## DNA-directed RNA polymerase II subunit F (RPB6), Gallus gallus [Q9PT88]

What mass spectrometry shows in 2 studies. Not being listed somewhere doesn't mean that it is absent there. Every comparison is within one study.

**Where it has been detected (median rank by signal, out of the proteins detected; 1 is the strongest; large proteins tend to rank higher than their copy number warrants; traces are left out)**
- DT40 cells  #2900 of 6100 (1 study)
- chondrogenic micromass culture  #3100 of 5900 (1 study)

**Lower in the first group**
- chondrogenic micromass cultures from chicken embryonic limb bud chondroprogenitor cells | day 15 vs day 1 of chondrogenic culture | 1.9× (n=3)
- chondrogenic micromass cultures from chicken embryonic limb bud chondroprogenitor cells | day 6 vs day 1 of chondrogenic culture | 2.3× (n=3)